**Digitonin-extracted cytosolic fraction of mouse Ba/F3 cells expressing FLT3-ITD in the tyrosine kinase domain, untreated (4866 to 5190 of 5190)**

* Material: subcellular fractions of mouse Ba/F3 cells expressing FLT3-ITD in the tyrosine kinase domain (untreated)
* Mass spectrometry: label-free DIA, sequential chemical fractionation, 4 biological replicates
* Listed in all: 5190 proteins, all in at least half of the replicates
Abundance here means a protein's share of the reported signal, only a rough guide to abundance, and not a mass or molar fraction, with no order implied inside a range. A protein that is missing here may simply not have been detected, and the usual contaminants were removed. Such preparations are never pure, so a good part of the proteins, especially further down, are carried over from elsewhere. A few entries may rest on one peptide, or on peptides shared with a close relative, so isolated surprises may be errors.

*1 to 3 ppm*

| Gene name | Name | Known location |
| --- | --- | --- |
| 2310022A10Rik |  |  |
| 2410002F23Rik |  |  |
| A630089N07Rik | RIKEN cDNA A630089N07 gene |  |
| Aamdc | Mth938 domain-containing protein | cytoplasm |
| Abca8a | ABC-type organic anion transporter ABCA8A | cell membrane and basolateral cell membrane |
| Accs | 1-aminocyclopropane-1-carboxylate synthase-like protein 1 |  |
| Adam17 | Disintegrin and metalloproteinase domain-containing protein 17 | cell membrane and secreted |
| Adam8 | Disintegrin and metalloproteinase domain-containing protein 8 | membrane |
| Aff1 | AF4/FMR2 family member 1 | nucleus |
| Aida | Axin interactor, dorsalization-associated protein |  |
| Akna | Microtubule organization protein AKNA | cytoplasm and cytoskeleton |
| Aldh4a1 | Delta-1-pyrroline-5-carboxylate dehydrogenase, mitochondrial | mitochondrion |
| Als2 | Alsin |  |
| Anapc10 | Anaphase-promoting complex subunit 10 |  |
| Ap5s1 | AP-5 complex subunit sigma-1 | cytoplasm and cytosol |
| Arhgef11 |  |  |
| Armc7 | Armadillo repeat-containing protein 7 |  |
| Arntl |  |  |
| Arsk | Arylsulfatase K | secreted and lysosome |
| Atg16l2 | Protein Atg16l2 | cytoplasm and cytosol |
| Atp2b2 | Plasma membrane calcium-transporting ATPase 2 | cell membrane and apical cell membrane |
| Atp6v0c | V-type proton ATPase 16 kDa proteolipid subunit c | cytoplasmic vesicle and clathrin-coated vesicle membrane |
| Axin1 | Axin-1 | cytoplasm and nucleus |
| B3GNT2 | N-acetyllactosaminide beta-1,3-N-acetylglucosaminyltransferase 2 | Golgi |
| Baz1a | Bromodomain adjacent to zinc finger domain protein 1A | nucleus |
| Bcorl1 | BCL-6 corepressor-like protein 1 | nucleus |
| Bin1 | Myc box-dependent-interacting protein 1 | nucleus and cytoplasm |
| Btbd9 | BTB/POZ domain-containing protein 9 |  |
| Btrc | F-box/WD repeat-containing protein 1A | cytoplasm and nucleus |
| Cant1 | Soluble calcium-activated nucleotidase 1 | endoplasmic reticulum and Golgi |
| Capn7 | Calpain-7 | nucleus |
| Cc2d1a | Coiled-coil and C2 domain-containing protein 1A | cytoplasm and nucleus |
| Ccdc102a | Coiled-coil domain-containing protein 102A |  |
| Ccdc59 | Thyroid transcription factor 1-associated protein 26 | nucleus |
| Ccdc82 | Coiled-coil domain-containing protein 82 |  |
| Ccne1 | G1/S-specific cyclin-E1 | nucleus |
| Cd69 | Early activation antigen CD69 | cell membrane |
| Cdc7 | Cell division cycle 7-related protein kinase | nucleus |
| Cenph | Centromere protein H | nucleus and chromosome |
| Cenpx | Centromere protein X | nucleus and chromosome |
| Cep162 | Centrosomal protein of 162 kDa | cytoplasm and cytoskeleton |
| Cep164 | Centrosomal protein of 164 kDa | cytoplasm and cytoskeleton |
| Cep41 | Centrosomal protein of 41 kDa | cytoplasm and cytoskeleton |
| Cep78 | Centrosomal protein of 78 kDa | cytoplasm and cytoskeleton |
| Cfap410 | Cilia- and flagella-associated protein 410 | cell projection and cilium |
| Cfap97 | Cilia- and flagella-associated protein 97 |  |
| Chd6 | Chromodomain-helicase-DNA-binding protein 6 | nucleus and nucleoplasm |
| Chst12 | Carbohydrate sulfotransferase 12 | Golgi |
| Ckap2l | Cytoskeleton-associated protein 2-like | cytoplasm and cytoskeleton |
| Clcn5 | H(+)/Cl(-) exchange transporter 5 | Golgi and endosome membrane |
| Clec2d | C-type lectin domain family 2 member D | cell membrane |
| Cntln | Centlein | cytoplasm and cytoskeleton |
| Coa7 | Cytochrome c oxidase assembly factor 7 | mitochondrion |
| Coil | Coilin | nucleus and cajal body |
| Crcp | DNA-directed RNA polymerase III subunit RPC9 | nucleus and cell membrane |
| Crybg3 | Beta/gamma crystallin domain-containing protein 3 |  |
| Cul7 | Cullin-7 | cytoplasm and cytoskeleton |
| Dcaf12 | DDB1- and CUL4-associated factor 12 | cytoplasm and cytoskeleton |
| Ddx19b |  |  |
| Def8 | Differentially expressed in FDCP 8 |  |
| Dennd5a | DENN domain-containing protein 5A | Golgi |
| Deptor | DEP domain-containing mTOR-interacting protein | lysosome |
| Dhdds | Dehydrodolichyl diphosphate synthase complex subunit Dhdds | endoplasmic reticulum |
| Dnmt3b | DNA (cytosine-5)-methyltransferase 3B | nucleus |
| Donson | Protein downstream neighbor of Son | nucleus |
| Dop1b | Protein DOP1B | early endosome membrane and Golgi |
| Dusp28 | Dual specificity phosphatase 28 |  |
| Eapp | E2F-associated phosphoprotein | cytoplasm and nucleus |
| Epb41l3 | Band 4.1-like protein 3 | cytoplasm and cytoskeleton |
| Epb41l5 | Band 4.1-like protein 5 | cytoplasm and cell junction |
| Epg5 | Ectopic P granules protein 5 homolog | cytoplasm and perinuclear region |
| Ercc8 | DNA excision repair protein ERCC-8 | nucleus and chromosome |
| Ergic2 | Endoplasmic reticulum-Golgi intermediate compartment protein 2 | endoplasmic reticulum and Golgi |
| Erich1 |  |  |
| Evc | EvC complex member EVC | cell membrane and cytoplasm |
| Faap20 | Fanconi anemia core complex-associated protein 20 | nucleus and chromosome |
| Fancb | Fanconi anemia group B protein homolog | nucleus |
| Fbxl6 | F-box/LRR-repeat protein 6 |  |
| Fbxo33 | F-box only protein 33 |  |
| Fbxw4 | F-box/WD repeat-containing protein 4 |  |
| Fbxw9 |  |  |
| Fcf1 | rRNA-processing protein FCF1 homolog | nucleus and nucleolus |
| Fkbpl | FK506-binding protein-like |  |
| Fnip1 | Folliculin-interacting protein 1 | lysosome and cytoplasm |
| Foxm1 | Forkhead box protein M1 | nucleus |
| Fzr1 | Fizzy-related protein homolog |  |
| Gab2 | GRB2-associated-binding protein 2 | cytoplasm and cell membrane |
| Gamt | Guanidinoacetate N-methyltransferase | cell projection and microvillus |
| Golt1b | Vesicle transport protein GOT1B | Golgi |
| Gpat4 | Glycerol-3-phosphate acyltransferase 4 | endoplasmic reticulum |
| Gpbp1l1 | Vasculin-like protein 1 | nucleus |
| Gpt | Alanine aminotransferase 1 | cytoplasm |
| Grk6 | G protein-coupled receptor kinase 6 | membrane |
| Gtdc1 | tRNA-queuosine alpha-mannosyltransferase | cytoplasm and nucleus |
| Gtf3a | Transcription factor IIIA | nucleus |
| Gtsf1 | Gametocyte-specific factor 1 | cytoplasm |
| Higd1a | HIG1 domain family member 1A, mitochondrial | mitochondrion |
| Idnk | Probable gluconokinase |  |
| Ifrd1 | Interferon-related developmental regulator 1 |  |
| Ift57 | Intraflagellar transport protein 57 homolog | cell projection and cilium |
| Ikzf2 | Zinc finger protein Helios | nucleus |
| Ino80c | INO80 complex subunit C | nucleus |
| Inpp4b | Type II inositol 3,4-bisphosphate 4-phosphatase |  |
| Inpp5j | Phosphatidylinositol 4,5-bisphosphate 5-phosphatase A | cytoplasm |
| Ints6 | Integrator complex subunit 6 | nucleus and chromosome |
| Iqce | IQ domain-containing protein E | cell projection and cilium membrane |
| Irgq | Immunity-related GTPase family Q protein | lysosome and cytoplasmic vesicle |
| Isg20 | Interferon-stimulated gene 20 kDa protein | nucleus and nucleolus |
| Kctd7 | BTB/POZ domain-containing protein KCTD7 | cell membrane and cytoplasm |
| Kdm1b | Lysine-specific histone demethylase 1B | nucleus and chromosome |
| Kdm5a | Lysine-specific demethylase 5A | nucleus and nucleolus |
| Kdm5b | Lysine-specific demethylase 5B | nucleus |
| Kdm6a | Lysine-specific demethylase 6A | nucleus |
| Kif20b | Kinesin-like protein KIF20B | nucleus and cytoplasm |
| Klhdc2 | Kelch domain-containing protein 2 | nucleus |
| Lchn |  |  |
| Ldlrap1 | Low density lipoprotein receptor adapter protein 1 | cytoplasm |
| Lgals9 | Galectin-9 | cytoplasm and nucleus |
| Lig3 | DNA ligase 3 | nucleus |
| Lrrc14 | Leucine-rich repeat-containing protein 14 | cytoplasm |
| Lrrc42 | Leucine-rich repeat-containing protein 42 |  |
| Map3k3 | Mitogen-activated protein kinase kinase kinase 3 |  |
| Mark3 | MAP/microtubule affinity-regulating kinase 3 | cell membrane and cell projection |
| Med12 | Mediator of RNA polymerase II transcription subunit 12 | nucleus |
| Mfap3 | Microfibril-associated glycoprotein 3 | cell membrane |
| Mid1ip1 | Mid1-interacting protein 1 | nucleus and cytoplasm |
| MINDY3 |  |  |
| Mlx | Max-like protein X | cytoplasm and nucleus |
| Mms22l | Protein MMS22-like | nucleus and chromosome |
| MNCb-2990 | Uncharacterized protein C14orf119 homolog | mitochondrion |
| Mocs1 | Molybdenum cofactor biosynthesis protein 1 |  |
| Mon1a | Vacuolar fusion protein MON1 homolog A |  |
| Mpnd | MPN domain-containing protein |  |
| Mpp5 |  |  |
| Mrs2 | Magnesium transporter MRS2 homolog, mitochondrial | mitochondrion |
| Mtfr1l | Mitochondrial fission regulator 1-like | mitochondrion |
| N4bp3 | NEDD4-binding protein 3 | cytoplasmic vesicle and cell projection |
| Nav1 | Neuron navigator 1 | cytoplasm and cytoskeleton |
| Ndufv3 | NADH dehydrogenase [ubiquinone] flavoprotein 3, mitochondrial | mitochondrion |
| Nf2 | Merlin | cell membrane and cell projection |
| Nmnat1 | Nicotinamide/nicotinic acid mononucleotide adenylyltransferase 1 | nucleus and cytoplasm |
| Nudt22 | Uridine diphosphate glucose pyrophosphatase NUDT22 |  |
| Nxpe3 |  |  |
| Ogg1 | N-glycosylase/DNA lyase | nucleus and nucleoplasm |
| Osbpl10 | Oxysterol-binding protein-related protein 10 | cytoplasm and cytoskeleton |
| P2rx4 | P2X purinoceptor 4 | cell membrane and lysosome |
| Pde4c | 3',5'-cyclic-AMP phosphodiesterase 4C | cell projection and cilium |
| Phldb3 |  |  |
| Pi16 | Peptidase inhibitor 16 | secreted |
| Pla2g12a | Group XIIA secretory phospholipase A2 | secreted and cytoplasm |
| Plekha7 | Pleckstrin homology domain-containing family A member 7 | cell junction and adherens junction |
| Plekha8 | Pleckstrin homology domain-containing family A member 8 | Golgi and membrane |
| Plekhg5 | Pleckstrin homology domain-containing family G member 5 | cytoplasm and perinuclear region |
| Poc5 | Centrosomal protein POC5 | cytoplasm and cytoskeleton |
| Polk | DNA polymerase kappa | nucleus |
| Ppef2 | Serine/threonine-protein phosphatase with EF-hands 2 |  |
| Ppip5k1 | Inositol hexakisphosphate and diphosphoinositol-pentakisphosphate kinase 1 | cytoplasm and cytosol |
| Ppp1r13b | Apoptosis-stimulating of p53 protein 1 | cytoplasm and nucleus |
| Ppp2r3c | Serine/threonine-protein phosphatase 2A regulatory subunit B'' subunit gamma | nucleus and cytoplasm |
| Psph | Phosphoserine phosphatase | cytoplasm and cytosol |
| Rab27b | Ras-related protein Rab-27B | membrane and late endosome |
| Rab28 | Ras-related protein Rab-28 | cell membrane and cytoplasm |
| Rad51b | DNA repair protein RAD51 homolog 2 | nucleus |
| Ranbp17 | Ran-binding protein 17 | cytoplasm and nucleus |
| Rbl2 | Retinoblastoma-like protein 2 | nucleus |
| Rfwd3 | E3 ubiquitin-protein ligase RFWD3 | nucleus and pml body |
| Rlim | E3 ubiquitin-protein ligase RLIM | nucleus |
| Rnf115 | E3 ubiquitin-protein ligase RNF115 | cytoplasm and cytoplasmic vesicle |
| Rnf167 | E3 ubiquitin-protein ligase RNF167 | lysosome and endosome membrane |
| Rpap2 | Putative RNA polymerase II subunit B1 CTD phosphatase Rpap2 | cytoplasm and nucleus |
| Rpp14 | Ribonuclease P protein subunit p14 | nucleus and nucleolus |
| Rpp21 | Ribonuclease P protein subunit p21 | nucleus and nucleolus |
| Rrad | GTP-binding protein RAD | cell membrane |
| Rrnad1 |  |  |
| Rufy2 | RUN and FYVE domain-containing protein 2 | nucleus |
| Samd9l | Sterile alpha motif domain-containing protein 9-like | early endosome and mitochondrion |
| Sav1 | Protein salvador homolog 1 | nucleus and cytoplasm |
| Scarb1 | Scavenger receptor class B member 1 | cell membrane and membrane |
| Sccpdh | Saccharopine dehydrogenase-like oxidoreductase |  |
| Scd2 | Stearoyl-CoA desaturase 2 | endoplasmic reticulum and microsome membrane |
| Selplg | P-selectin glycoprotein ligand 1 | cell membrane |
| Senp1 | Sentrin-specific protease 1 | nucleus and cytoplasm |
| Serping1 | Plasma protease C1 inhibitor | secreted |
| Setd1b | Histone-lysine N-methyltransferase SETD1B | nucleus and chromosome |
| Sez6l | Seizure 6-like protein | cell membrane and endoplasmic reticulum |
| Sh2b3 | SH2B adapter protein 3 |  |
| Sh2d3c | SH2 domain-containing protein 3C | cytoplasm and cell membrane |
| Sh3pxd2a | SH3 and PX domain-containing protein 2A | cytoplasm and cell projection |
| Slc39a4 | Zinc transporter ZIP4 | cell membrane and recycling endosome membrane |
| Slc39a6 | Zinc transporter ZIP6 | cell membrane and cell projection |
| Sntb2 | Beta-2-syntrophin | membrane and cytoplasmic vesicle |
| Spata13 | Spermatogenesis-associated protein 13 | cytoplasm and cell projection |
| Spg11 | Spatacsin | cytoplasm and cytosol |
| Spice1 | Spindle and centriole-associated protein 1 | cytoplasm and cytoskeleton |
| Spire2 | Protein spire homolog 2 | cytoplasm and cytoskeleton |
| Spty2d1 | Protein SPT2 homolog | nucleus and nucleolus |
| Srrd | SRR1-like protein | cytoplasm |
| Steap3 | Metalloreductase STEAP3 | endosome membrane |
| Stx8 | Syntaxin-8 | membrane |
| Styx | Serine/threonine/tyrosine-interacting protein | nucleus and cytoplasm |
| Syngr2 | Synaptogyrin-2 | cytoplasmic vesicle membrane and cytoplasmic vesicle |
| Synj2 | Synaptojanin-2 | cytoplasm and cell membrane |
| Taf2 | Transcription initiation factor TFIID subunit 2 | nucleus |
| Tapbp | Tapasin | endoplasmic reticulum |
| Tatdn2 |  |  |
| Tet2 | Methylcytosine dioxygenase TET2 | nucleus and chromosome |
| Tet3 | Methylcytosine dioxygenase TET3 | nucleus and chromosome |
| Tgfbrap1 | Transforming growth factor-beta receptor-associated protein 1 | cytoplasm and early endosome |
| Ticam1 | TIR domain-containing adapter molecule 1 | cytoplasm and cytosol |
| Timm8b | Mitochondrial import inner membrane translocase subunit Tim8 B | mitochondrion |
| Tmem131 | Transmembrane protein 131 | membrane |
| Tmx1 | Thioredoxin-related transmembrane protein 1 | endoplasmic reticulum and mitochondrion |
| Tnfaip3 | Tumor necrosis factor alpha-induced protein 3 | cytoplasm and nucleus |
| Tnfrsf14 | Tumor necrosis factor receptor superfamily member 14 | cell membrane |
| Tnip1 | TNFAIP3-interacting protein 1 | cytoplasm and nucleus |
| Tnks | Poly [ADP-ribose] polymerase tankyrase-1 | cytoplasm and Golgi |
| Tnrc6c | Trinucleotide repeat-containing gene 6C protein |  |
| Tpgs1 | Tubulin polyglutamylase complex subunit 1 | cytoplasm and cytoskeleton |
| Trim35 | E3 ubiquitin-protein ligase TRIM35 | cytoplasm and nucleus |
| Tspan3 | Tetraspanin-3 | membrane |
| Ttc3 | E3 ubiquitin-protein ligase TTC3 | nucleus and cytoplasm |
| Ttc7a | Tetratricopeptide repeat protein 7A | cytoplasm and cell membrane |
| Tubgcp5 | Gamma-tubulin complex component 5 | cytoplasm and cytoskeleton |
| U2af1l4 | Splicing factor U2AF 26 kDa subunit | nucleus and cytoplasm |
| Ubn1 | Ubinuclein-1 | nucleus and nucleoplasm |
| Ubr3 | E3 ubiquitin-protein ligase UBR3 | membrane |
| Ubxn2a | UBX domain-containing protein 2A | Golgi and endoplasmic reticulum |
| Wdr76 | WD repeat-containing protein 76 |  |
| Wipi1 | WD repeat domain phosphoinositide-interacting protein 1 | Golgi and endosome |
| Wtap | Pre-mRNA-splicing regulator WTAP | nucleus and nucleoplasm |
| Zdhhc20 | Palmitoyltransferase ZDHHC20 | Golgi and cell membrane |
| Zfand2b | AN1-type zinc finger protein 2B | endoplasmic reticulum |
| Zfp280b | C2H2-type domain-containing protein |  |
| Zfp36l1 | mRNA decay activator protein ZFP36L1 | nucleus and cytoplasm |
| Zfp655 |  |  |
| Zfp869 |  |  |
| Zfp971 |  |  |
| Znf451 | E3 SUMO-protein ligase ZNF451 | nucleus and pml body |
| Znf574 | Zinc finger protein 574 | nucleus |
| Znf592 | Zinc finger protein 592 | nucleus |
| Znrf1 | E3 ubiquitin-protein ligase ZNRF1 | endosome and lysosome |

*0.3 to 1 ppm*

| Gene name | Description | Known location |
| --- | --- | --- |
| Alox5 | Polyunsaturated fatty acid 5-lipoxygenase | cytoplasm and nucleus |
| Ap4s1 | AP-4 complex subunit sigma-1 | Golgi |
| Arhgap21 | Rho GTPase-activating protein 21 | Golgi and cell junction |
| Arhgap35 | Rho GTPase-activating protein 35 | cytoplasm and cytoskeleton |
| Atxn1l | Ataxin-1-like | nucleus and cell projection |
| Cd164 | Sialomucin core protein 24 | lysosome and endosome membrane |
| Cdc27 | Cell division cycle protein 27 homolog | nucleus and cytoplasm |
| Cep152 | Centrosomal protein of 152 kDa | cytoplasm and cytoskeleton |
| Chchd7 | Coiled-coil-helix-coiled-coil-helix domain-containing protein 7 | mitochondrion |
| Clcn6 | H(+)/Cl(-) exchange transporter 6 | late endosome membrane |
| Clec4a4 |  |  |
| Clu | Clusterin | secreted and nucleus |
| Csf1 | Macrophage colony-stimulating factor 1 | cell membrane and secreted |
| Csnk1g3 | Casein kinase I isoform gamma-3 | cytoplasm |
| Cux1 |  |  |
| Cxcr4 | C-X-C chemokine receptor type 4 | cell membrane and cell junction |
| Dclre1c | Protein artemis | nucleus |
| Depdc5 | GATOR1 complex protein DEPDC5 | lysosome and cytoplasm |
| Det1 | DET1 homolog | nucleus |
| Dnajb2 | DnaJ homolog subfamily B member 2 | cytoplasm and nucleus |
| Fam120b | Constitutive coactivator of peroxisome proliferator-activated receptor gamma | nucleus |
| Fam151b | Protein FAM151B |  |
| Fbxo10 | F-box only protein 10 | cytoplasm |
| Fdxacb1 | Ferredoxin-fold anticodon-binding domain-containing protein 1 homolog |  |
| Ginm1 | Glycoprotein integral membrane protein 1 | membrane |
| Glcci1 | Glucocorticoid-induced transcript 1 protein |  |
| Glipr1 | Glioma pathogenesis-related protein 1 | membrane |
| Gm29394 | Predicted gene 29394 |  |
| Gpatch2 | G patch domain-containing protein 2 | nucleus and nucleolus |
| Hps4 | BLOC-3 complex member HPS4 |  |
| Kif21b | Kinesin-like protein KIF21B | cytoplasm and cytoskeleton |
| Laptm5 | Lysosomal-associated transmembrane protein 5 | lysosome |
| Lrrc75a | Leucine-rich repeat-containing protein 75A |  |
| Luzp2 | Leucine zipper protein 2 | secreted |
| Mapk8ip3 | C-Jun-amino-terminal kinase-interacting protein 3 | cytoplasm and Golgi |
| Mbnl2 | Muscleblind-like protein 2 | nucleus and cytoplasm |
| Mfsd1 | Lysosomal dipeptide transporter MFSD1 | lysosome |
| Mrtfa | Myocardin-related transcription factor A | cytoplasm and nucleus |
| Neurl4 | Neuralized-like protein 4 | cytoplasm and cytoskeleton |
| Olr1 | Oxidized low-density lipoprotein receptor 1 | cell membrane and membrane raft |
| P3h1 | Prolyl 3-hydroxylase 1 | endoplasmic reticulum and secreted |
| Pard6b | Partitioning defective 6 homolog beta | cytoplasm and cell membrane |
| Pi4k2b | Phosphatidylinositol 4-kinase type 2-beta | cytoplasm and cytosol |
| Pip5k1a | Phosphatidylinositol 4-phosphate 5-kinase type-1 alpha | cell membrane and cytoplasm |
| Polr2k | DNA-directed RNA polymerases I, II, and III subunit RPABC4 | nucleus and nucleolus |
| Prkab2 | 5'-AMP-activated protein kinase subunit beta-2 |  |
| Ptcd3 | Small ribosomal subunit protein mS39 | mitochondrion |
| Rgs12 | Regulator of G-protein signaling 12 | nucleus and cytoplasm |
| Rin1 | Ras and Rab interactor 1 | cytoplasm and membrane |
| Rpl13a | Large ribosomal subunit protein uL13 | cytoplasm |
| Rundc1 | RUN domain-containing protein 1 |  |
| Serinc1 | Serine incorporator 1 | endoplasmic reticulum |
| Slc26a2 | Sulfate transporter | cell membrane and apical cell membrane |
| Smad3 | Mothers against decapentaplegic homolog 3 | cytoplasm and nucleus |
| Ssbp3 | Single-stranded DNA-binding protein 3 | nucleus |
| Ssbp4 |  |  |
| Stard7 | StAR-related lipid transfer protein 7, mitochondrial | mitochondrion |
| Syce2 | Synaptonemal complex central element protein 2 | nucleus and chromosome |
| Tbc1d7 | TBC1 domain family member 7 | lysosome and cytoplasmic vesicle |
| Tirap | Toll/interleukin-1 receptor domain-containing adapter protein | cytoplasm and cell membrane |
| Topors | E3 ubiquitin-protein ligase Topors | nucleus and pml body |
| Trio | Triple functional domain protein | cytoplasm and cell projection |
| Utrn |  |  |
| Vps37a | Vacuolar protein sorting-associated protein 37A | late endosome membrane and nucleus |
| Whamm | WASP homolog-associated protein with actin, membranes and microtubules | cytoplasm and endoplasmic reticulum |
| Zbtb1 | Zinc finger and BTB domain-containing protein 1 | nucleus and nucleoplasm |
| Zbtb12 |  |  |
| Zfp358 |  |  |
| Zfyve26 | Zinc finger FYVE domain-containing protein 26 | cytoplasm and cytoskeleton |
| Zgrf1 | 5'-3' DNA helicase ZGRF1 | nucleus |
| Znf318 | Zinc finger protein 318 | nucleus |
| Zswim4 | Zinc finger SWIM domain-containing protein 4 |  |

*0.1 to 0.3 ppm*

| Gene | Protein | Known location |
| --- | --- | --- |
| Cmtm6 | CKLF-like MARVEL transmembrane domain-containing protein 6 | cell membrane and early endosome membrane |
| Dennd2d | DENN domain-containing protein 2D | cytoplasm |
| Endov | Endonuclease V | cytoplasm and nucleus |
| Fancg | Fanconi anemia group G protein homolog | nucleus |
| Itpkc | Inositol-trisphosphate 3-kinase C | nucleus and cytoplasm |
| Nhej1 | Non-homologous end-joining factor 1 | nucleus and chromosome |
| Snrpb | Small nuclear ribonucleoprotein-associated protein B | cytoplasm and cytosol |
| Tnfrsf1a | Tumor necrosis factor receptor superfamily member 1A | cell membrane and Golgi |
| Top3a | DNA topoisomerase 3-alpha | mitochondrion |
| Xaf1 | XIAP-associated factor 1 | cytoplasm and nucleus |
| Zfp933 |  |  |

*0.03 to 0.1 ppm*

| Gene name | Description | Known location |
| --- | --- | --- |
| Cptp | Ceramide-1-phosphate transfer protein | cytoplasm and cytosol |